# DUF19 domain-containing protein (CELE_F54F7.3) in Caenorhabditis elegans

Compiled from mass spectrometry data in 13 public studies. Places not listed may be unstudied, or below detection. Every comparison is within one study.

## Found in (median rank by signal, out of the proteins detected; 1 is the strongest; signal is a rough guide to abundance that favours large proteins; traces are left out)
whole body — no. 1600 of 5100 (4 studies, 1400 to 2700)
adult worm — no. 1200 of 2100 (1 study)
whole organism — no. 2200 of 4100 (6 studies, 1400 to 2500)
whole animal — no. 3300 of 5500 (2 studies)

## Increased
single whole adult Caenorhabditis elegans worms; adult day 10 vs adult day 1: 2.5× (n=10)
single whole adult Caenorhabditis elegans worms; adult day 10 vs adult day 5: 3.4× (n=10)
whole adult C. elegans worms; day 15 vs day 1 of adulthood, wild type: 3.2× (n=4)
whole adult C. elegans worms; daf-2(e1370) vs wild type, both at day 15 of adulthood: 2.2× (n=4)
whole adult Caenorhabditis elegans worms fed E. coli HT115; adult day 12 vs adult day 2, both control RNAi: 2.6× (n=5)
whole wild-type Caenorhabditis elegans worms grown on E. coli; metformin (100 mM) vs untreated, in wild-type worms: 1.6× (n=3)

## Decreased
single whole aged Caenorhabditis elegans worms; mobility class C vs mobility class A: 1.6× (n=10)